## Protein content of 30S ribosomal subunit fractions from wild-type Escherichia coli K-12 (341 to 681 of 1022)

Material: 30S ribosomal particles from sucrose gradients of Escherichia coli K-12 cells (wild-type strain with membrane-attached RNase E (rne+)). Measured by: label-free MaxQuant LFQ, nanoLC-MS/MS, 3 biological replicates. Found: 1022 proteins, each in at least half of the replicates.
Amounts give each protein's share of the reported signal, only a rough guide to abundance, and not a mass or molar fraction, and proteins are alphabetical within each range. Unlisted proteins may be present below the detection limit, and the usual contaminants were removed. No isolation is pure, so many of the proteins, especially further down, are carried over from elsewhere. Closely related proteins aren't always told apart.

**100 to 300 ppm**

| gene | protein name | annotated in |
| --- | --- | --- |
| aroK | Shikimate kinase 1 | cytoplasm |
| bamB | Outer membrane protein assembly factor BamB | cell outer membrane |
| bamD | Outer membrane protein assembly factor BamD | cell outer membrane |
| carB | Carbamoyl phosphate synthase large chain |  |
| cydB | Cytochrome bd-I ubiquinol oxidase subunit 2 | cell inner membrane |
| dksA | RNA polymerase-binding transcription factor DksA | cytoplasm |
| dnaX | DNA polymerase III subunit tau |  |
| dolP | Outer membrane lipoprotein DolP | cell outer membrane |
| frdA | Fumarate reductase flavoprotein subunit | cell inner membrane |
| glmM | Phosphoglucosamine mutase |  |
| hpf | Ribosome hibernation promoting factor |  |
| hpt | Hypoxanthine phosphoribosyltransferase | cytoplasm |
| htpX | Protease HtpX | cell inner membrane |
| lpxD | UDP-3-O-(3-hydroxymyristoyl)glucosamine N-acyltransferase |  |
| manZ | PTS system mannose-specific EIID component | cell inner membrane |
| mdtE | Multidrug resistance protein MdtE | cell inner membrane |
| metN | Methionine import ATP-binding protein MetN | cell inner membrane |
| mnmG | tRNA uridine 5-carboxymethylaminomethyl modification enzyme MnmG | cytoplasm |
| osmY | Osmotically-inducible protein Y | periplasm |
| prlC | Oligopeptidase A |  |
| purB | Adenylosuccinate lyase |  |
| purL | Phosphoribosylformylglycinamidine synthase | cytoplasm |
| pyrH | Uridylate kinase | cytoplasm |
| rbsB | Ribose import binding protein RbsB | periplasm |
| rluB | Ribosomal large subunit pseudouridine synthase B |  |
| rnb | Exoribonuclease 2 | cytoplasm |
| rnc | Ribonuclease 3 | cytoplasm |
| rplW | Large ribosomal subunit protein uL23 |  |
| slp | Outer membrane protein Slp | cell outer membrane |
| trmJ | tRNA (cytidine/uridine-2'-O-)-methyltransferase TrmJ | cytoplasm |
| trxB | Thioredoxin reductase | cytoplasm |
| yajC | Sec translocon accessory complex subunit YajC | cell inner membrane |
| ybiS | Probable L,D-transpeptidase YbiS | periplasm |
| ybiT | Probable ATP-binding protein YbiT |  |
| ycaO | Ribosomal protein S12 methylthiotransferase accessory factor YcaO |  |
| yebO | Uncharacterized protein YebO | cell membrane |
| ygfZ | tRNA-modifying protein YgfZ | cytoplasm |
| yhgF | Protein YhgF |  |
| yhiI | Uncharacterized protein YhiI |  |

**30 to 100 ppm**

| gene | protein | annotated in |
| --- | --- | --- |
| accB | Biotin carboxyl carrier protein of acetyl-CoA carboxylase |  |
| acrB | Multidrug efflux pump subunit AcrB | cell inner membrane |
| aidB | Putative acyl-CoA dehydrogenase AidB | cytoplasm |
| arcA | Aerobic respiration control protein ArcA | cytoplasm |
| artJ | ABC transporter arginine-binding protein 1 | periplasm |
| artP | Arginine transport ATP-binding protein ArtP | cell inner membrane |
| aspA | Aspartate ammonia-lyase |  |
| atpC | ATP synthase epsilon chain | cell inner membrane |
| bamC | Outer membrane protein assembly factor BamC | cell outer membrane |
| bamE | Outer membrane protein assembly factor BamE | cell outer membrane |
| betB | Betaine aldehyde dehydrogenase |  |
| bglA | 6-phospho-beta-glucosidase BglA |  |
| clpP | ATP-dependent Clp protease proteolytic subunit | cytoplasm |
| cpdB | 2',3'-cyclic-nucleotide 2'-phosphodiesterase/3'-nucleotidase | periplasm |
| cydC | Glutathione/L-cysteine transport system ATP-binding/permease protein CydC | cell inner membrane |
| cydD | Glutathione/L-cysteine transport system ATP-binding/permease protein CydD | cell inner membrane |
| dacC | D-alanyl-D-alanine carboxypeptidase DacC | cell inner membrane |
| dapA | 4-hydroxy-tetrahydrodipicolinate synthase | cytoplasm |
| dapB | 4-hydroxy-tetrahydrodipicolinate reductase | cytoplasm |
| darP | Dual-action ribosomal maturation protein DarP | cytoplasm |
| dcp | Dipeptidyl carboxypeptidase | cytoplasm |
| ddlA | D-alanine--D-alanine ligase A | cytoplasm |
| deaD | ATP-dependent RNA helicase DeaD | cytoplasm |
| def | Peptide deformylase |  |
| degP | Periplasmic serine endoprotease DegP | cell inner membrane |
| deoC | Deoxyribose-phosphate aldolase | cytoplasm |
| dppA | Dipeptide-binding protein | periplasm |
| dsbA | Thiol:disulfide interchange protein DsbA | periplasm |
| dtpA | Dipeptide and tripeptide permease A | cell inner membrane |
| dxs | 1-deoxy-D-xylulose-5-phosphate synthase |  |
| elbB | Glyoxalase ElbB |  |
| engB | Probable GTP-binding protein EngB |  |
| eptC | Phosphoethanolamine transferase EptC | cell inner membrane |
| fabH | Beta-ketoacyl-[acyl-carrier-protein] synthase III | cytoplasm |
| fbp | Fructose-1,6-bisphosphatase class 1 | cytoplasm |
| fdhE | Protein FdhE | cytoplasm |
| fdoI | Formate dehydrogenase, cytochrome b556(fdo) subunit | cell inner membrane |
| fimA | Type-1 fimbrial protein, A chain | fimbrium |
| folC | Dihydrofolate synthase/folylpolyglutamate synthase |  |
| folE | GTP cyclohydrolase 1 |  |
| folP | Dihydropteroate synthase |  |
| folX | Dihydroneopterin triphosphate 2'-epimerase |  |
| frmA | S-(hydroxymethyl)glutathione dehydrogenase | cytoplasm |
| fruA | PTS system fructose-specific EIIB'BC component | cell inner membrane |
| fruB | Multiphosphoryl transfer protein | cytoplasm |
| fruK | 1-phosphofructokinase |  |
| gabT | 4-aminobutyrate aminotransferase GabT |  |
| gadA | Glutamate decarboxylase alpha |  |
| galU | UTP--glucose-1-phosphate uridylyltransferase |  |
| gcvP | Glycine dehydrogenase (decarboxylating) |  |
| glmU | Bifunctional protein GlmU | cytoplasm |
| glnH | Glutamine-binding periplasmic protein | periplasm |
| glnP | Glutamine transport system permease protein GlnP | cell inner membrane |
| glnQ | Glutamine transport ATP-binding protein GlnQ | cell inner membrane |
| gmhA | Phosphoheptose isomerase | cytoplasm |
| gmk | Guanylate kinase | cytoplasm |
| gor | Glutathione reductase | cytoplasm |
| gpt | Xanthine-guanine phosphoribosyltransferase | cell inner membrane |
| grxD | Glutaredoxin 4 | cytoplasm |
| gshA | Glutamate--cysteine ligase |  |
| gstA | Glutathione S-transferase GstA | cytoplasm |
| hchA | Protein/nucleic acid deglycase 1 | cytoplasm |
| hemL | Glutamate-1-semialdehyde 2,1-aminomutase | cytoplasm |
| hflD | High frequency lysogenization protein HflD | cytoplasm and cell inner membrane |
| hflX | GTPase HflX | cytoplasm |
| hslO | 33 kDa chaperonin | cytoplasm |
| hslR | Heat shock protein 15 |  |
| hslV | ATP-dependent protease subunit HslV | cytoplasm |
| iadA | Isoaspartyl dipeptidase | cytoplasm |
| infA | Translation initiation factor IF-1 | cytoplasm |
| iscU | Iron-sulfur cluster assembly scaffold protein IscU |  |
| ispG | 4-hydroxy-3-methylbut-2-en-1-yl diphosphate synthase (flavodoxin) |  |
| ispH | 4-hydroxy-3-methylbut-2-enyl diphosphate reductase |  |
| kgtP | Alpha-ketoglutarate permease | cell inner membrane |
| ldhA | D-lactate dehydrogenase |  |
| ligA | DNA ligase |  |
| loiP | Metalloprotease LoiP | cell outer membrane |
| lolB | Outer-membrane lipoprotein LolB | cell outer membrane |
| lolD | Lipoprotein-releasing system ATP-binding protein LolD | cell inner membrane |
| lptF | Lipopolysaccharide export system permease protein LptF | cell inner membrane |
| lpxB | Lipid-A-disaccharide synthase |  |
| lpxM | Lipid A biosynthesis myristoyltransferase | cell inner membrane |
| lpxT | Lipid A 1-diphosphate synthase | cell inner membrane |
| lysC | Lysine-sensitive aspartokinase 3 |  |
| lysU | Lysine--tRNA ligase, heat inducible | cytoplasm |
| maeA | NAD-dependent malic enzyme |  |
| maoP | Macrodomain Ori protein |  |
| map | Methionine aminopeptidase |  |
| mdtP | Multidrug resistance outer membrane protein MdtP | cell outer membrane |
| menB | 1,4-dihydroxy-2-naphthoyl-CoA synthase |  |
| metI | D-methionine transport system permease protein MetI | cell inner membrane |
| mlaC | Intermembrane phospholipid transport system binding protein MlaC | periplasm |
| mlaE | Intermembrane phospholipid transport system permease protein MlaE | cell inner membrane |
| mltG | Endolytic murein transglycosylase | cell inner membrane |
| mpl | UDP-N-acetylmuramate--L-alanyl-gamma-D-glutamyl-meso-2,6-diaminoheptandioate ligase | secreted |
| mscL | Large-conductance mechanosensitive channel | cell inner membrane |
| mtlD | Mannitol-1-phosphate 5-dehydrogenase |  |
| mukE | Chromosome partition protein MukE | cytoplasm and nucleoid |
| murC | UDP-N-acetylmuramate--L-alanine ligase | cytoplasm |
| murE | UDP-N-acetylmuramoyl-L-alanyl-D-glutamate--2,6-diaminopimelate ligase | cytoplasm |
| murG | UDP-N-acetylglucosamine--N-acetylmuramyl-(pentapeptide) pyrophosphoryl-undecaprenol N-acetylglucosamine transferase | cell inner membrane |
| nadE | NH(3)-dependent NAD(+) synthetase |  |
| nfsA | Oxygen-insensitive NADPH nitroreductase |  |
| nfsB | Oxygen-insensitive NAD(P)H nitroreductase |  |
| nlpD | Murein hydrolase activator NlpD | cell inner membrane |
| nrdB | Ribonucleoside-diphosphate reductase 1 subunit beta |  |
| nuoC | NADH-quinone oxidoreductase subunit C/D | cytoplasm and cell inner membrane |
| nusB | Transcription antitermination protein NusB |  |
| oppD | Oligopeptide transport ATP-binding protein OppD | cell inner membrane |
| oppF | Oligopeptide transport ATP-binding protein OppF | cell inner membrane |
| osmC | Peroxiredoxin OsmC | cytoplasm |
| paeA | Polyamine export protein | cell inner membrane |
| panB | 3-methyl-2-oxobutanoate hydroxymethyltransferase | cytoplasm |
| panC | Pantothenate synthetase | cytoplasm |
| pdxB | Erythronate-4-phosphate dehydrogenase | cytoplasm |
| pepN | Aminopeptidase N | cell inner membrane |
| pepP | Xaa-Pro aminopeptidase | cytoplasm |
| pepQ | Xaa-Pro dipeptidase |  |
| pfkA | ATP-dependent 6-phosphofructokinase isozyme 1 | cytoplasm |
| pgl | 6-phosphogluconolactonase |  |
| pgm | Phosphoglucomutase | cytoplasm |
| pmbA | Metalloprotease PmbA | cytoplasm |
| pntA | NAD(P) transhydrogenase subunit alpha | cell inner membrane |
| ppc | Phosphoenolpyruvate carboxylase |  |
| ppiB | Peptidyl-prolyl cis-trans isomerase B | cytoplasm |
| prc | Tail-specific protease | cell inner membrane |
| prfC | Peptide chain release factor RF3 | cytoplasm |
| prmB | Ribosomal protein uL3 glutamine methyltransferase |  |
| proA | Gamma-glutamyl phosphate reductase | cytoplasm |
| proW | Glycine betaine/proline betaine transport system permease protein ProW | cell inner membrane |
| pssA | CDP-diacylglycerol--serine O-phosphatidyltransferase PssA | cytoplasm and cell inner membrane |
| pstB | Phosphate import ATP-binding protein PstB | cell inner membrane |
| purR | HTH-type transcriptional repressor PurR |  |
| purU | Formyltetrahydrofolate deformylase |  |
| pykA | Pyruvate kinase II |  |
| pyrC | Dihydroorotase |  |
| rfbA | Glucose-1-phosphate thymidylyltransferase 1 |  |
| rfbD | dTDP-4-dehydrorhamnose reductase |  |
| rhlB | ATP-dependent RNA helicase RhlB | cytoplasm |
| ribE | 6,7-dimethyl-8-ribityllumazine synthase |  |
| rimO | Ribosomal protein uS12 methylthiotransferase RimO | cytoplasm |
| rimP | Ribosome maturation factor RimP | cytoplasm |
| rlpA | Endolytic peptidoglycan transglycosylase RlpA | cell membrane |
| rnpA | Ribonuclease P protein component |  |
| rph | Ribonuclease PH |  |
| rpiA | Ribose-5-phosphate isomerase A |  |
| rraA | Regulator of ribonuclease activity A | cytoplasm |
| rsfS | Ribosomal silencing factor RsfS | cytoplasm |
| rsmA | Ribosomal RNA small subunit methyltransferase A | cytoplasm |
| rsxC | Ion-translocating oxidoreductase complex subunit C | cell inner membrane |
| sdaB | L-serine dehydratase 2 |  |
| sdhB | Succinate dehydrogenase iron-sulfur subunit | cell inner membrane |
| secF | Protein translocase subunit SecF | cell inner membrane |
| secY | Protein translocase subunit SecY | cell inner membrane |
| serA | D-3-phosphoglycerate dehydrogenase |  |
| serC | Phosphoserine aminotransferase | cytoplasm |
| skp | Chaperone protein Skp | periplasm |
| sohB | Probable protease SohB | cell inner membrane |
| speB | Agmatinase |  |
| ssb | Single-stranded DNA-binding protein |  |
| tatA | Sec-independent protein translocase protein TatA | cell inner membrane |
| tatB | Sec-independent protein translocase protein TatB | cell inner membrane |
| tcyP | L-cystine transporter TcyP | cell inner membrane |
| tdh | L-threonine 3-dehydrogenase | cytoplasm |
| tgt | Queuine tRNA-ribosyltransferase |  |
| thyA | Thymidylate synthase | cytoplasm |
| tolA | Tol-Pal system protein TolA | cell inner membrane |
| tolR | Tol-Pal system protein TolR | cell inner membrane |
| trmB | tRNA (guanine-N(7)-)-methyltransferase |  |
| trpS | Tryptophan--tRNA ligase | cytoplasm |
| truB | tRNA pseudouridine synthase B |  |
| truD | tRNA pseudouridine synthase D |  |
| ubiD | 3-octaprenyl-4-hydroxybenzoate carboxy-lyase | cell membrane |
| ubiE | Ubiquinone/menaquinone biosynthesis C-methyltransferase UbiE | cytoplasm |
| ubiJ | Ubiquinone biosynthesis accessory factor UbiJ | cytoplasm |
| uvrB | UvrABC system protein B | cytoplasm |
| waaA | 3-deoxy-D-manno-octulosonic acid transferase | cell inner membrane |
| waaF | Lipopolysaccharide heptosyltransferase 2 |  |
| wecB | UDP-N-acetylglucosamine 2-epimerase | cytoplasm |
| wecF | TDP-N-acetylfucosamine:lipid II N-acetylfucosaminyltransferase | cell inner membrane |
| wrbA | NAD(P)H dehydrogenase (quinone) |  |
| yaeH | UPF0325 protein YaeH |  |
| yajO | 1-deoxyxylulose-5-phosphate synthase YajO |  |
| ycaC | Probable hydrolase YcaC |  |
| yceD | Large ribosomal RNA subunit accumulation protein YceD |  |
| yciA | Acyl-CoA thioester hydrolase YciA |  |
| ydhF | Oxidoreductase YdhF |  |
| yebC | Probable transcriptional regulatory protein YebC | cytoplasm |
| yedD | Uncharacterized lipoprotein YedD | cell membrane |
| yeeN | Probable transcriptional regulatory protein YeeN | cytoplasm |
| yegH | UPF0053 protein YegH | cell membrane |
| yeiP | Elongation factor P-like protein |  |
| yfbU | UPF0304 protein YfbU |  |
| yfeY | Uncharacterized protein YfeY |  |
| ygaM | Uncharacterized protein YgaM | cell inner membrane |
| yggE | Uncharacterized protein YggE |  |
| ygiB | UPF0441 protein YgiB |  |
| yheS | Probable ATP-binding protein YheS |  |
| yhjJ | Protein YhjJ | periplasm |
| yibL | Uncharacterized protein YibL | cytoplasm |
| yicC | Endoribonuclease YicC |  |
| yjbJ | UPF0337 protein YjbJ |  |
| ylaC | Inner membrane protein YlaC | cell inner membrane |
| yncE | Uncharacterized protein YncE |  |
| yojI | ABC transporter ATP-binding/permease protein YojI | cell inner membrane |
| yrdA | Protein YrdA |  |
| zntA | Zinc/cadmium/lead-transporting P-type ATPase | cell inner membrane |
| znuA | High-affinity zinc uptake system protein ZnuA | periplasm |

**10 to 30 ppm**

| symbol | name |
| --- | --- |
| add | Adenosine deaminase |
| aldB | Aldehyde dehydrogenase B |
| asd | Aspartate-semialdehyde dehydrogenase |
| atpB | ATP synthase subunit a |
| bcp | Peroxiredoxin Bcp |
| bglX | Periplasmic beta-glucosidase |
| ccmE | Cytochrome c-type biogenesis protein CcmE |
| clpA | ATP-dependent Clp protease ATP-binding subunit ClpA |
| cmk | Cytidylate kinase |
| coaBC | Coenzyme A biosynthesis bifunctional protein CoaBC |
| crl | Sigma factor-binding protein Crl |
| csdA | Cysteine desulfurase CsdA |
| cysJ | Sulfite reductase [NADPH] flavoprotein alpha-component |
| degS | Serine endoprotease DegS |
| dnaN | Beta sliding clamp |
| era | GTPase Era |
| fmt | Methionyl-tRNA formyltransferase |
| fre | NAD(P)H-flavin reductase |
| ftsE | Cell division ATP-binding protein FtsE |
| fur | Ferric uptake regulation protein |
| galF | UTP--glucose-1-phosphate uridylyltransferase |
| gatY | D-tagatose-1,6-bisphosphate aldolase subunit GatY |
| gcvT | Aminomethyltransferase |
| ghrB | Glyoxylate/hydroxypyruvate reductase B |
| glk | Glucokinase |
| glpK | Glycerol kinase |
| gshB | Glutathione synthetase |
| gsk | Guanosine-inosine kinase |
| hldE | Bifunctional protein HldE |
| hupB | DNA-binding protein HU-beta |
| kdgR | HTH-type transcriptional regulator KdgR |
| kdsB | 3-deoxy-manno-octulosonate cytidylyltransferase |
| lolC | Lipoprotein-releasing system transmembrane protein LolC |
| lpxC | UDP-3-O-acyl-N-acetylglucosamine deacetylase |
| luxS | S-ribosylhomocysteine lyase |
| mnmA | tRNA-specific 2-thiouridylase MnmA |
| moaB | Molybdenum cofactor biosynthesis protein B |
| moeA | Molybdopterin molybdenumtransferase |
| mtnN | 5'-methylthioadenosine/S-adenosylhomocysteine nucleosidase |
| nadC | Nicotinate-nucleotide pyrophosphorylase [carboxylating] |
| nagD | Ribonucleotide monophosphatase NagD |
| nagE | PTS system N-acetylglucosamine-specific EIICBA component |
| narL | Nitrate/nitrite response regulator protein NarL |
| nlpI | Lipoprotein NlpI |
| ompC | Outer membrane porin C |
| ompR | DNA-binding dual transcriptional regulator OmpR |
| ompX | Outer membrane protein X |
| oppC | Oligopeptide transport system permease protein OppC |
| parE | DNA topoisomerase 4 subunit B |
| pepT | Peptidase T |
| potB | Spermidine/putrescine transport system permease protein PotB |
| ppiA | Peptidyl-prolyl cis-trans isomerase A |
| ppsA | Phosphoenolpyruvate synthase |
| pqiC | Intermembrane transport lipoprotein PqiC |
| pth | Peptidyl-tRNA hydrolase |
| ptsH | Phosphocarrier protein HPr |
| pyrF | Orotidine 5'-phosphate decarboxylase |
| queA | S-adenosylmethionine:tRNA ribosyltransferase-isomerase |
| rcsB | Transcriptional regulatory protein RcsB |
| rcsD | Phosphotransferase RcsD |
| rcsF | Outer membrane lipoprotein RcsF |
| rdsA | Ribosomal RNA dihydrouridine synthase |
| rseB | Sigma-E factor regulatory protein RseB |
| rsmE | Ribosomal RNA small subunit methyltransferase E |
| rsuA | Ribosomal small subunit pseudouridine synthase A |
| rsxB | Ion-translocating oxidoreductase complex subunit B |
| sdaA | L-serine dehydratase 1 |
| secG | Protein-export membrane protein SecG |
| seqA | Negative modulator of initiation of replication |
| sppA | Protease 4 |
| sseA | 3-mercaptopyruvate sulfurtransferase |
| stpA | DNA-binding protein StpA |
| trmA | tRNA/tmRNA (uracil-C(5))-methyltransferase |
| truA | tRNA pseudouridine synthase A |
| usg | USG-1 protein |
| uspF | Universal stress protein F |
| uup | ATP-binding protein Uup |
| wecC | UDP-N-acetyl-D-mannosamine dehydrogenase |
| xthA | Exodeoxyribonuclease III |
| ybaL | Putative cation/proton antiporter YbaL |
| ybbO | Uncharacterized oxidoreductase YbbO |
| ybeD | UPF0250 protein YbeD |
| yceB | Uncharacterized lipoprotein YceB |
| ydfG | NADP-dependent 3-hydroxy acid dehydrogenase YdfG |
| ydgH | Protein YdgH |
| ydjA | Putative NAD(P)H nitroreductase YdjA |
| yfeX | Dye-decolorizing peroxidase YfeX |
| ygaP | Thiosulfate sulfurtransferase YgaP |
| ygdI | Uncharacterized lipoprotein YgdI |
| yghA | Uncharacterized oxidoreductase YghA |
| yghU | Disulfide-bond oxidoreductase YghU |
| ygiQ | UPF0313 protein YgiQ |
| yjeI | Uncharacterized protein YjeI |
| zapG | Z-ring associated protein G |